## Streptomyces coelicolor malR (HTH-type transcriptional regulator MalR)

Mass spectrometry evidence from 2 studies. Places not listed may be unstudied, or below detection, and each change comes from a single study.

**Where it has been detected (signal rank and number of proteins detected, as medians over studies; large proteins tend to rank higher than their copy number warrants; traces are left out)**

- cultured cells [#1000 of 1900 (2 studies, 770 to 1200)]

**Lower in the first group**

- strain 2H1I vs wild type — Streptomyces coelicolor colonies grown on SFM agar — 4.8x (n=3)
- strain 9H1A vs wild type — Streptomyces coelicolor colonies grown on SFM agar — 5.9x (n=3)